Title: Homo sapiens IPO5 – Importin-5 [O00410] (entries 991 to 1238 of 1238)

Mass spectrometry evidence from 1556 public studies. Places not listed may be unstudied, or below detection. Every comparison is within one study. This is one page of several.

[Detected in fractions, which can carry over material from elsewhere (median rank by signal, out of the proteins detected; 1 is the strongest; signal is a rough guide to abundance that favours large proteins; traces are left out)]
  spinal cord, synaptoneurosomes | #650 of 5500 (1 study)
  mesenchymal stem cells, culture medium | #270 of 950 (1 study)
  NCI-H358 cells in decellularized lung scaffold, extracellular matrix extract (Homo sapiens with Rattus norvegicus) | #490 of 3000 (1 study)
  MDA-MB-231 cells, cytosol | #580 of 4200 (1 study)
  L363 cells, cell surface | #490 of 3000 (1 study)
  HT-29 cells, culture medium | #420 of 2200 (1 study)
  MDA-MB-231 cells, extracellular vesicles | #320 of 1200 (3 studies, 130 to 340)
  keratinocytes, culture medium | #380 of 1600 (1 study)
  HEK293F cells, cytosol | #510 of 2900 (1 study)
  red blood cells, membranes | #320 of 1100 (1 study)
  RPE1 cells, DNA-protein cross-links | #450 of 2200 (1 study)
  MIHA cells, extracellular vesicles | #400 of 1800 (1 study)
  BEAS-2B cells, cytoplasm | #590 of 3800 (1 study)
  EBV B lymphoblastoid cells, cell surface | #500 of 2700 (1 study)
  HEK293 cells, polysome fractions 9-10 | #530 of 2900 (1 study)
  KU812 cells, RNA-binding proteome | #370 of 1400 (1 study)
  Caco-2 cells, culture medium | #460 of 2200 (1 study)
  SH-SY5Y cells, plasma membrane | #670 of 4600 (1 study)
  SW480 cells, culture medium | #600 of 3700 (2 studies, 270 to 930)
  dermal fibroblasts, extracellular matrix | #370 of 1400 (1 study)
  SK-N-AS cells, plasma membrane | #660 of 4400 (1 study)
  iPSC-derived cardiac fibroblast matrix, decellularized extracellular matrix | #760 of 5700 (1 study)
  angular gyrus, sarkosyl-insoluble fraction | #640 of 4000 (1 study)
  RT4 cells, amyloid fraction | #370 of 1300 (1 study)
  NLF cells, plasma membrane | #680 of 4300 (1 study)
  neuroblastoma xenograft, plasma membrane | #680 of 4300 (1 study)
  ARH-77 cells, cell surface | #520 of 2500 (1 study)
  THP-1 macrophages, lipid droplets | #410 of 1600 (1 study)
  Jurkat cells, extracellular vesicles | #670 of 4100 (2 studies, 370 to 970)
  HEK293 cells, exported nanoparticle-condensate complexes | #530 of 2500 (1 study)
  BEL-1 cells, cell surface | #510 of 2300 (1 study)
  KOPN-8 cells, cell surface | #500 of 2100 (1 study)
  REH cells, cell surface | #510 of 2300 (1 study)
  ASC52telo cells, extracellular vesicles | #660 of 3700 (1 study)
  NCCIT cells, membranes | #630 of 3400 (1 study)
  white matter, extracellular vesicles | #640 of 3500 (1 study)
  SK-BR-3 cells, membranes | #540 of 2500 (1 study)
  kidney organoids, extracellular matrix | #660 of 3500 (1 study)
  KG-1a cells, SMA-resistant membranes | #570 of 2700 (1 study)
  keratinocytes, integrin adhesion complexes | #430 of 1500 (1 study)
  fibroblasts, mitochondria-enriched membranes | #620 of 3100 (1 study)
  Caco-2 cells, membranes | #600 of 2600 (1 study)
  RS4;11 cells, cell surface | #610 of 2600 (1 study)
  adipocytes, culture medium | #470 of 1600 (1 study)
  breast fibroblasts, extracellular vesicles | #510 of 1900 (1 study)
  brain microvascular endothelial cells, extracellular vesicles | #640 of 2900 (1 study)
  HEK293T cells, mitochondria | #640 of 2800 (2 studies, 470 to 810)
  SK-N-BE(2)-C cells, plasma membrane | #850 of 4900 (1 study)
  U2OS cells, microtubule-enriched residue | #650 of 2800 (1 study)
  K562 cells, mitochondria | #690 of 3100 (1 study)
  HEK293T cells, extracellular vesicles | #700 of 3100 (2 studies, 620 to 780)
  trophectoderm stem cells, nanovesicles | #570 of 2100 (1 study)
  U2OS cells, mitochondrial membranes | #750 of 3600 (1 study)
  mesenchymal stromal cells, extracellular vesicles | #590 of 2200 (1 study)
  IMR-90 cells, soluble fraction | #1100 of 7100 (1 study)
  vascular smooth muscle cells, extracellular vesicles | #800 of 3900 (1 study)
  iPSC-derived astrocytes, extracellular vesicles | #790 of 3600 (1 study)
  KE-37 cells, centrosomes | #720 of 3000 (1 study)
  NBL-S cells, plasma membrane | #930 of 4800 (1 study)
  BV-173 cells, cell surface | #690 of 2500 (1 study)
  blood plasma, depleted of abundant proteins | #770 of 3100 (2 studies, 200 to 1300)
  U2OS cells, mitochondria-enriched membranes | #860 of 3900 (1 study)
  MDS-L cells, nucleus | #680 of 2400 (1 study)
  glioblastoma cells, mitochondria-associated membranes | #1200 of 7500 (1 study)
  SH-SY5Y cells, cell surface | #670 of 2300 (1 study)
  RPMI 8226 cells, cell surface | #840 of 3400 (1 study)
  iPSC-derived astrocytes, extracellular vesicles (Homo sapiens with JC polyomavirus) | #880 of 3600 (1 study)
  HEK293F cells, nucleus | #1100 of 5100 (1 study)
  cerebral cortex, microvessels | #1200 of 6100 (1 study)
  foreskin fibroblasts, nucleus | #1000 of 4500 (1 study)
  retina, RIPA buffer extract | #1300 of 4600 (1 study)
  A549 cells, late endosomes (Homo sapiens with Influenza A virus) | #1700 of 7200 (1 study)
  A549 cells, early endosomes (Homo sapiens with Influenza A virus) | #1800 of 7400 (1 study)
  engineered vascular tissue, ECM-enriched extract (guanidine) | #1800 of 7800 (1 study)

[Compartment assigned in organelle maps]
  cytosol | U2OS cells, NCI-H2009 cells, SGBS preadipocytes, THP-1 cells, iPSC-CMs, CFBE41o- cells, A549 cells
  mitochondrion (UniProt gives cytoplasm and nucleus) | MRC-5 cells, fibroblasts, HEK293 cells

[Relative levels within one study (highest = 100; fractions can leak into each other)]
  HCC1937 cells 100, BT-549 cells 89, HCC1187 cells 76, SK-BR-3 cells 63, down to MCF7 cells 36
  BT-549 cells 100, HCC1937 cells 95, MDA-MB-231 cells 73, MDA-MB-468 cells 65, down to MDA-MB-453 cells 40
  hepatic stellate cells 100, liver sinusoidal endothelial cells 63, hepatocytes 23, Kupffer cells 22
  Caki-1 cells 100, ACHN cells 77, A-498 cells 63, Caki-2 cells 57, down to ECRF24 cells 36
  EBV B lymphoblastoid cells cell surface 100, REH cells cell surface 98, KOPN-8 cells cell surface 86, BEL-1 cells cell surface 79, down to SEM cells cell surface 14
  PL-21 cells 100, U-937 cells 69, HEL92.1.7 cells 63, RS4;11 cells 60, down to OCI-AML2 cells 26
  G-361 cells 100, A375 cells 52, SK-MEL-3 cells 48, SH-4 cells 46, down to RPMI-7951 cells 43
  embryonic stem cells 100, foreskin fibroblasts 97, 2102Ep cells 44
  MKN cells 100, HFE cells 77, NUGC cells 29
  RPE1 cells 100, HCT116 cells 93, HEK293T cells 87, U2OS cells 53
  PLC/PRF/5 cells 100, Hep3B cells 76, SNU-387 cells 54, PH5CH hepatocytes 50, down to HLE cells 24
  LPS141 cells 100, SK-MEL-147 cells 95, BLM cells 85, Jurkat cells 78, down to MCF7 cells 19
  SW1990 cells 100, HPAC cells 50, PANC-1 cells 30, AsPC-1 cells 30, down to Panc 10.05 cells 26
  PLC/PRF/5 cells 100, Hep3B cells 76, PH5CM-LTb1 cells 58, PH5CH-LTm cells 57, down to HLE cells 24
  NCI-H23 cells culture medium 100, NCI-H1975 cells culture medium 59, NCI-H1437 cells culture medium 45
  GIN31 cells 100, GIN8 cells 76, GIN28 cells 55, astrocytes 46
  PANC-1 and stellate cell co-culture 100, PANC-1 cells 91
  IGROV1 cells 100, OVSAHO cells 95, A2780 cells 81, ES-2 cells 77, down to KURAMOCHI cells 37
  bone marrow reticulocytes 100, reticulocytes 83, red blood cells 21
  fractions of neural stem cells: cytosol 100, whole 90, nucleus 48
  fractions of aorta: anion exchange early peak 100, anion exchange late peak 58, whole extract 17
  fractions of MDA-MB-231 cells: blebbisomes 100, motile vesicles 92, large extracellular vesicles 75, small extracellular vesicles 40

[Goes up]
  PeS-9 (4 µM, 48 h) vs DMSO vehicle [human 22Rv1 prostate cancer cells]: 1.7× (n=3)
  term vs second trimester gestation [extracellular vesicles isolated from human amniotic fluid]: 1.7× (n=6)
  EBV infection (2 days) vs uninfected [primary B cells isolated from human peripheral blood and cultured]: 1.5× (n=3)
  EBV infection (4 days) vs uninfected [primary B cells isolated from human peripheral blood and cultured]: 1.9× (n=3)
  EBV infection (7 days) vs uninfected [primary B cells isolated from human peripheral blood and cultured]: 1.7× (n=3)
  EBV infection (14 days) vs uninfected [primary B cells isolated from human peripheral blood and cultured]: 1.8× (n=3)
  EBV infection (28 days) vs uninfected [primary B cells isolated from human peripheral blood and cultured]: 1.9× (n=3)
  7 days storage vs immediate processing, citrate tube [large extracellular vesicles isolated from blood plasma of healthy adults]: 6.7× (n=3)
  triple-negative breast tumor vs matched adjacent non-tumor tissue [surgically resected breast tissue from patients with triple-negative breast cancer]: 1.7× (n=9)
  BT-549 triple-negative breast cancer cells vs non-tumorigenic MCF-10A cells [human BT-549 breast cancer cells vs human MCF-10A breast epithelial cells]: 1.9× (n=9)
  SARS-CoV-2 infection (24 h) vs mock [human Calu-3 cells]: 1.4× (n=3)
  96 h after BCR stimulation vs before stimulation [primary chronic lymphocytic leukemia B cells from peripheral blood of patients, cultured ex vivo]: 1.5× (n=6)
  primary colorectal cancer tumour vs normal colon tissue [formalin-fixed paraffin-embedded tissue from colorectal cancer patients]: 1.6× (n=16)
  colorectal cancer tumor vs adjacent normal tissue [colon tissue from colorectal cancer patients]: 1.5× (n=45)
  colorectal adenocarcinoma vs matched benign colonic mucosa [colorectal adenocarcinoma tissue of colorectal cancer patients vs colonic mucosa of colorectal cancer patients]: 1.6× (n=15)
  FBL knockdown vs scrambled control, 96 h [cultured human cells]: 1.5× (n=3)
  AIFM1 knockout vs wild type [AIFM1 complex size-exclusion fractions (100-200 kDa) of lysates from human HEK293T cells]: 1.7× (n=4)
  MG132 vs DMSO in cysteine-free medium [human HEK293T cells]: 1.9× (n=4)
  HNF4A DNA-binding domain deletion vs wild type, at day 16 [immature hepatocytes (day 16 of differentiation) derived from human embryonic stem cells]: 1.6× (n=4)
  vaccinia virus infection (18 h) vs mock [human HFFF-TERT fibroblasts, cell-surface glycoprotein enrichment]: 1.6× (n=2)
  ATP6V1E1 knockdown vs non-targeting control [lysosomes isolated by Lyso-IP from human K562 CRISPRi cells (total lysosomal extract)]: 1.4× (n=3)
  chromophobe renal cell carcinoma tumour vs adjacent healthy kidney tissue [adjacent non-tumour kidney tissue from patients with chromophobe renal cell carcinoma]: 1.7× (n=10)
  polyomavirus BK nephropathy vs stable graft function control [formalin-fixed paraffin-embedded kidney transplant biopsies from patients]: quantified only in BK nephropathy (n=5, technical repeats)
  CL1-5 cell line vs CL1-0 cell line [membrane proteins from human lung adenocarcinoma cell lines]: 2× (n=3)
  radioresistant OE33R vs parental radiosensitive OE33P [human OE33 oesophageal adenocarcinoma cells]: 2.2× (n=4)
  PC3 prostate cancer cells vs benign RWPE-1 cells, both in MEM [human PC3 prostate cancer cells vs human RWPE-1 benign prostate epithelial cells]: 2× (n=3)
  12 h after enzymatic dissociation vs undissociated monolayer [human induced pluripotent stem cell-derived retinal pigment epithelium monolayers]: 1.5× (n=3)
  48 h after enzymatic dissociation vs undissociated monolayer [human induced pluripotent stem cell-derived retinal pigment epithelium monolayers]: 2.1× (n=3)
  10 µM TBBPA vs DMSO (8 days) [in vitro differentiated human SGBS adipocytes]: 1.6× (n=4)
  2 days after wounding vs 1 day after wounding [full-thickness skin biopsies from leg wounds of healthy older adults]: 1.5× (n=14)
  7 days after wounding vs 1 day after wounding [full-thickness skin biopsies from leg wounds of healthy older adults]: 1.8× (n=14)
  PRDX6 knockout vs wild type [human SNU475 hepatocarcinoma cells]: 1.8× (n=4)
  TNF plus cycloheximide (24 h) vs before treatment [culture supernatant of human THP-1 cells]: 1.9× (n=4)
  TNF plus Smac mimetic plus IDN-6556 (3 h) vs untreated [culture supernatant of human U937 cells]: 1.7× (n=4)

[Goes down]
  dBET6-resistant vs parental [human A1847 ovarian cancer cells]: 1.6× (n=4)
  doxycycline-induced EWSR1-FLI1 knockdown vs untreated [human A673 Ewing sarcoma cells with doxycycline-inducible EWSR1-FLI1 shRNA]: 1.5× (n=3)
  tazemetostat vs DMSO, wild-type HIV-1 infection [human CD4+ T cells infected in vitro with wild-type HIV-1]: 1.6× (n=6)
  cortical organoids (BrainPhys medium) vs undifferentiated iPSCs [10-week cortical organoids differentiated from human induced pluripotent stem cells vs human induced pluripotent stem cells (UCLiOO017-A-1 line)]: 2.4× (n=3)
  90 days of differentiation vs undifferentiated stem cells [human neocortex-derived neuroepithelial stem cell cultures]: 2.8× (n=3)
  120 days of differentiation vs undifferentiated stem cells [human neocortex-derived neuroepithelial stem cell cultures]: 3.4× (n=2)
  3D bioreactor vs 2D plate culture, supermeres [conditioned medium of human DiFi colorectal cancer cells]: 3.7× (n=3)
  embryoid body differentiation vs undifferentiated stem cells [embryoid bodies differentiated from human HS980 embryonic stem cells vs human HS980 embryonic stem cells]: 1.6× (n=3)
  doxycycline-induced EWSR1-FLI1 knockdown vs untreated [human EW-1 Ewing sarcoma cells with doxycycline-inducible EWSR1-FLI1 shRNA]: 1.6× (n=3)
  gefitinib-resistant HCC827/GR vs parental HCC827 [human HCC827 lung adenocarcinoma cells]: 1.5× (n=3)
  E326K GCase overexpression vs empty vector [human Flp-In T-REx HEK293 cells inducibly expressing V5-FLAG-tagged GCase or empty vector]: 1.4× (n=2)
  L444P GCase overexpression vs empty vector [human Flp-In T-REx HEK293 cells inducibly expressing V5-FLAG-tagged GCase or empty vector]: 1.3× (n=2)
  MRPS27 knockout vs wild type [human HEK293 cells]: 1.5× (n=4)
  MRPS31 knockout vs wild type [human HEK293 cells]: 1.6× (n=4)
  NDUFB10 knockout vs wild type [human HEK293T cells]: 1.7× (n=3)
  14 days on 2D polystyrene vs day 0 [CD34-positive hematopoietic stem cells from mobilized peripheral blood of healthy donors, expanded in vitro]: 1.5× (n=4)
  day 12 of hepatogenic differentiation vs day 0 undifferentiated [human induced pluripotent stem cells undergoing hepatogenic differentiation]: 4× (n=4)
  day 12 of HC3X differentiation vs day 0 undifferentiated [human induced pluripotent stem cells undergoing hepatogenic differentiation]: 3.7× (n=4)
  day 20 of HC3X differentiation vs day 0 undifferentiated [human induced pluripotent stem cells undergoing hepatogenic differentiation]: 5.5× (n=4)
  MG132 (from 2 h after infection) vs no MG132, in vaccinia virus infection at 12 h [human HFFF-TERT fibroblasts]: 1.4× (n=3)
  day 7 vs day 0 of differentiation [human imBMEP-A immortalized bone marrow erythroid progenitor cells]: 1.9× (n=8)
  induced hepatocytes vs iPSCs, both control [induced hepatocytes differentiated from human iPSCs in culture vs human induced pluripotent stem cells]: 2.1× (n=5)
  Ngn2-induced neurons (18 days) vs hiPSCs [human hiPSC-derived Ngn2-induced neurons vs human hiPSCs]: 4.4× (n=2)
  day 4 vs day 0 of neuronal differentiation [H9 human embryonic stem cells differentiating into induced neurons by NGN2 induction]: 1.5× (n=2)
  day 6 vs day 0 of neuronal differentiation [H9 human embryonic stem cells differentiating into induced neurons by NGN2 induction]: 1.8× (n=2)
  day 8 vs day 0 of neuronal differentiation [H9 human embryonic stem cells differentiating into induced neurons by NGN2 induction]: 1.4× (n=2)
  day 10 vs day 0 of neuronal differentiation [H9 human embryonic stem cells differentiating into induced neurons by NGN2 induction]: 1.6× (n=2)
  day 12 vs day 0 of neuronal differentiation [H9 human embryonic stem cells differentiating into induced neurons by NGN2 induction]: 1.7× (n=2)
  9 days of differentiation vs undifferentiated iPSCs [human iPSC-derived NGN2-induced glial-free excitatory neurons (igNeurons) differentiated from iPSCs]: 3.2× (n=3)
  day 40 neurons vs undifferentiated iPSCs [human iPSC-derived NGN2-induced glial-free excitatory neurons (igNeurons) differentiated from iPSCs]: 5.7× (n=3)
  day 7 of neuronal induction vs undifferentiated iPSCs [human iPSC-derived cells carrying doxycycline-inducible NGN2, cultured feeder-free]: 2.2× (n=3)
  day 14 of neuronal induction vs undifferentiated iPSCs [human iPSC-derived cells carrying doxycycline-inducible NGN2, cultured feeder-free]: 2.1× (n=3)
  day 60 vs day 5 of maturation, wild type [human iPSC-derived cardiomyocytes]: 2.1× (n=3)
  day 17 of differentiation vs day 0 [human induced pluripotent stem cells differentiated into keratinocytes in culture]: 3× (n=5)
  day 3 of neuronal differentiation vs undifferentiated iPSCs [human KOLF2.1J iPSCs differentiated into neurons in culture]: 1.5× (n=5)
  day 7 of neuronal differentiation vs undifferentiated iPSCs [human KOLF2.1J iPSCs differentiated into neurons in culture]: 2.8× (n=5)
  day 10 of neuronal differentiation vs undifferentiated iPSCs [human KOLF2.1J iPSCs differentiated into neurons in culture]: 2.6× (n=5)
  day 14 of neuronal differentiation vs undifferentiated iPSCs [human KOLF2.1J iPSCs differentiated into neurons in culture]: 2.6× (n=5); this study has 2 more such comparisons
  day 5 vs day 0 of doxycycline-induced NGN3 differentiation [human NGN3-inducible iPSC-derived neurons (NGN3m line) differentiated in culture]: 2.1× (n=3)
  day 5 vs day 3 of doxycycline-induced NGN3 differentiation [human NGN3-inducible iPSC-derived neurons (NGN3m line) differentiated in culture]: 1.6× (n=3)
  day 4 of differentiation vs day 0 iPSCs [human Ff-I01 iPSCs differentiated into hepatocyte-like cells in 2D culture]: 1.7× (n=2)
  day 7 of differentiation vs day 0 iPSCs [human Ff-I01 iPSCs differentiated into hepatocyte-like cells in 2D culture]: 4.2× (n=3)
  day 9 of differentiation vs day 0 iPSCs [human Ff-I01 iPSCs differentiated into hepatocyte-like cells in 2D culture]: 4× (n=3)
  day 11 of differentiation vs day 0 iPSCs [human Ff-I01 iPSCs differentiated into hepatocyte-like cells in 2D culture]: 4.4× (n=3); this study has 3 more such comparisons
  basal-out suspension culture vs Matrigel culture, both in differentiation medium for 6 days [human jejunal enteroids derived from adult stem cells]: 1.7× (n=4)
  apical-out suspension culture vs Matrigel culture, both in differentiation medium for 6 days [human jejunal enteroids derived from adult stem cells]: 2.2× (n=4)
  PMA vs untreated, in SNORD98-inactivated cells [human K562 cells with SNORD98 gene inactivated]: 1.6× (n=4)
  PMA vs untreated, in SNORD91A-inactivated cells [human K562 cells with SNORD91A gene inactivated]: 1.6× (n=4)
  differentiation day 3 (72 h) vs proliferating myoblasts (day -1) [immortalized human KM155C25 skeletal muscle satellite cells]: 1.3× (n=3)
  differentiation day 4 (96 h) vs proliferating myoblasts (day -1) [immortalized human KM155C25 skeletal muscle satellite cells]: 1.4× (n=3)
  LNCaP prostate cancer cells vs benign RWPE-1 cells, both in MEM [human LNCaP prostate cancer cells vs human RWPE-1 benign prostate epithelial cells]: 1.8× (n=3)
  day 15 of differentiation vs day 0, wild type [human LUHMES cells differentiated towards neurons in culture]: 3× (n=3)
  palbociclib (7 days) vs DMSO, in serum-containing medium [human MDA-MB-231 breast cancer cells]: 1.3× (n=2)
  radioresistant vs parental (radiosensitive) [human MDA-MB-231 triple-negative breast cancer cells]: 2× (n=3)
  formalin-fixed paraffin-embedded vs fresh frozen preservation [WHO grade I meningioma tumour tissue from patients]: 1.6× (n=8)
  5 uM brequinar (24 h) vs DMSO [human PaTu-8902 pancreatic cancer cells]: 1.4× (n=3)
  500 nM brequinar (7 days) vs DMSO [human PaTu-8902 pancreatic cancer cells]: 1.6× (n=3)
  5 uM brequinar (7 days) vs DMSO [human PaTu-8902 pancreatic cancer cells]: 1.5× (n=3)
  long-term zinc treatment vs untreated [human PC-3 prostate cancer cells]: 1.7× (n=3)
  erythrocytes vs circulating reticulocytes [human erythrocytes isolated from peripheral blood vs human circulating reticulocytes isolated from peripheral blood]: 3.8× (n=4)
  day 3 vs day 0 of neuronal induction, 2D culture [human ReNcell neural stem cells differentiated into neurons]: 1.5× (n=2)
  day 8 vs day 0 of neuronal induction, 2D culture [human ReNcell neural stem cells differentiated into neurons]: 1.7× (n=2)
  day 18 vs day 0 of neuronal induction, 2D culture [human ReNcell neural stem cells differentiated into neurons]: 1.8× (n=2)
  day 3 vs day 0 of neuronal induction, 3D culture [human ReNcell neural stem cells differentiated into neurons]: 1.3× (n=2); this study has 2 more such comparisons
  retinoic acid then retinoic acid plus TPA in 10% FBS for 6 days vs undifferentiated [human SH-SY5Y neuroblastoma cells]: 1.5× (n=3)
  differentiation for 10 days vs undifferentiated, wild type [human SH-SY5Y neuroblastoma cells]: 1.6× (n=3)
  500 nM decitabine vs untreated [human SKOV3-IP1 ovarian cancer cells]: 1.7× (n=3)
  oxaliplatin vs untreated, both with OGT knockdown [human SW620 colorectal cancer cells]: 1.6× (n=3)
  PMA-differentiated M0 macrophages vs undifferentiated THP-1 monocytes [PMA-differentiated human THP-1 macrophages vs human THP-1 cells]: 1.6× (n=3)
  2% DMSO vs N2B27 medium without DMSO [human naive pluripotent stem cells differentiated in 2D culture toward trophectoderm]: 1.7×
  U266 EVs vs MM.1s EVs [extracellular vesicles from human U266 multiple myeloma cells vs extracellular vesicles from human MM.1s multiple myeloma cells]: 1.8× (n=3)
  TA shRNA knockdown vs no knockdown, both with doxycycline for 9 days [human WaGa Merkel cell carcinoma cells]: 1.9× (n=3)
  TA shRNA knockdown vs wild type (10 days) [human WaGa Merkel cell carcinoma cells]: 1.7× (n=3)

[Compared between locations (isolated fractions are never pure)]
  embryonal carcinoma cells vs foreskin fibroblasts [Homo sapiens]: 2.1× lower (n=3)
  anion exchange late peak vs protein extract [guanidine-HCl extracts of thoracic aortic aneurysm tissue from patients]: 3.3× higher (n=3)
  anion exchange early peak vs protein extract [guanidine-HCl extracts of thoracic aortic aneurysm tissue from patients]: 5.9× higher (n=3)
  nucleus vs cytosol, resting cells [Homo sapiens CD4+ T cells]: 5.4× lower (n=3)
  membrane/organelle fraction vs cytosol, resting cells [Homo sapiens CD4+ T cells]: 3.5× lower (n=3)
  nucleus vs cytoplasm in mock-infected cells [Homo sapiens cultured cells]: 2.6× lower (n=4)
  cultured fibroblasts vs cultured keratinocytes [Homo sapiens]: 1.9× higher (n=5)
  exomeres vs extracellular vesicle pellet, 2D culture [conditioned medium of human DiFi colorectal cancer cells]: 3× higher (n=3)
  supermeres vs extracellular vesicle pellet, 3D culture [conditioned medium of human DiFi colorectal cancer cells]: 3.7× lower (n=3)
  foreskin fibroblasts vs H9 embryonic stem cells [Homo sapiens]: 1.3× lower (n=3)
  nuclear vs cytoplasmic fraction, mock-infected [Homo sapiens foreskin fibroblasts]: 3.3× lower (n=3)
  nuclear fraction vs cytoplasmic fraction [Homo sapiens HEK293F cells]: 2.4× lower (n=4)
  microsomes vs cell lysate [human HEK293T cells expressing cleavable epitope-tagged REEP5]: 1.6× lower (n=3)
  microsomes vs cell lysate [human HEK293T cells expressing cleavable epitope-tagged SEC61b]: 1.5× lower (n=3)
  hepatic stellate cells vs hepatocytes [Homo sapiens]: 4.5× higher (n=3)
  HT-29 cells vs iPSCs [Homo sapiens]: 1.3× lower (n=3)
  HUVECs vs iPSCs [Homo sapiens]: 2.2× lower (n=3)
  neurites vs somata, wild-type ZNF804A [Homo sapiens iPSC-derived cortical neurons]: 1.6× higher (n=5)
  KURAMOCHI vs OVSAHO cells [Homo sapiens]: 2.6× lower (n=6)
  liver sinusoidal endothelial cells vs hepatocytes [Homo sapiens]: 2.7× higher (n=3)
  MCF-7 vs HEK293 cells [Homo sapiens]: 3× lower (n=3)
  MoVes vs small EVs [extracellular vesicles from human MDA-MB-231 breast cancer cells]: 2.4× higher (n=3)
  nucleus vs whole cell input [human neural stem cells]: 1.7× lower (n=4)
  nucleus vs cytosol [human neural stem cells]: 2.1× lower (n=4)
  hSYN1::dTomato+ neurons vs SOX2::EGFP+ progenitors at day 40 [Homo sapiens]: 1.4× lower (n=3)
  hSYN1::dTomato+ neurons vs SOX2::EGFP+ progenitors at day 60 [Homo sapiens]: 1.5× lower (n=3)
  hSYN1::dTomato+ neurons vs SOX2::EGFP+ progenitors at day 90 [Homo sapiens]: 1.4× lower (n=3)
  hSYN1::dTomato+ neurons vs SOX2::EGFP+ progenitors at day 120 [Homo sapiens]: 1.4× lower (n=3)
  RKO cells vs iPSCs [Homo sapiens]: 1.7× lower (n=3)
  small extracellular vesicles vs cell lysate [human SW480 colorectal cancer cells]: 3.9× lower (n=3)
  large extracellular vesicles vs cell lysate [human SW480 colorectal cancer cells]: 2.9× lower (n=3)
  small membrane-bound remnants vs cell lysate [human SW480 colorectal cancer cells]: 1.6× lower (n=3)
  small extracellular vesicles vs cell lysate [human SW620 colorectal cancer cells]: 3.1× lower (n=3)
  large extracellular vesicles vs cell lysate [human SW620 colorectal cancer cells]: 1.9× lower (n=3)

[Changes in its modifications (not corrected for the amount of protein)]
  K1059 acetylation (O00410): HDAC3 knockout with catalytically inactive HDAC3 vs wild type [human HAP1 cells]: 1.4× lower (n=3)
  K436 acetylation (O00410): HDAC3 knockout with catalytically inactive HDAC3 vs wild type [human HAP1 cells]: 1.4× lower (n=3)
  K503 acetylation (O00410): HDAC3 knockout with catalytically inactive HDAC3 vs wild type [human HAP1 cells]: 1.6× lower (n=3)
  K690 ubiquitination (diGly remnant on lysine) (O00410): CCNF knockout vs wild type [human SH-SY5Y cells]: 1.7× lower (n=4)
  K806 acetylation (O00410): HDAC3 knockout with catalytically inactive HDAC3 vs wild type [human HAP1 cells]: 1.4× lower (n=3)
  S652 phosphorylation (O00410): 2 µM rosiglitazone vs solvent control [differentiated human SGBS adipocytes at day 12]: 14× lower (n=4)
  S652 phosphorylation (O00410): differentiated adipocytes (solvent) vs preadipocytes [differentiated human SGBS adipocytes at day 12 vs human SGBS preadipocytes]: 1.9× higher (n=4)
  S827 phosphorylation (O00410): CRP-XL (10 µg/ml, 5 min) vs resting [washed blood platelets from healthy adult volunteers]: 1.4× lower (n=5)
  S827 phosphorylation (O00410): kinase-dead DYRK1A(K188R)-SFB vs wild-type DYRK1A-SFB overexpression [human RPE-1 retinal pigment epithelial cells]: 2.2× lower (n=4)